## PP_5182, Aminotransferase, class III in Pseudomonas putida

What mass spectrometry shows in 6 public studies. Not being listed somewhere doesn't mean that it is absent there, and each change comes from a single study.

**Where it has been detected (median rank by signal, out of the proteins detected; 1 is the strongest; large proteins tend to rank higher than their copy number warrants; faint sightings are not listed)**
cultured cells: #710 of 1900 (6 studies, 550 to 930)

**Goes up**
gacA deletion vs parent strain [engineered Pseudomonas putida KT2440 strain 2162 cells]: 2.4-fold (n=4)
acetate vs glucose as carbon source [Pseudomonas putida KT2440 wild-type strain cultures]: 1.9-fold (n=3)

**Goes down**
2 g/L isoprenol vs glucose [Pseudomonas putida KT2440 wild-type cells carrying plasmid pTE518]: 1.7-fold (n=2)
CRISPRi of PP_0812, PP_0815 vs control strain [Pseudomonas putida KT2440 isoprenol-producing CRISPRi strains]: 3.6-fold (n=3)
CRISPRi of PP_0812, PP_4189 vs control strain [Pseudomonas putida KT2440 isoprenol-producing CRISPRi strains]: 2.7-fold (n=3)
acetate-evolved clone vs parental strain, both grown in 100 mM acetate [genome-reduced Pseudomonas putida KT2440 SEM1.4 cells grown on acetate minimal medium]: 6.2-fold (n=4)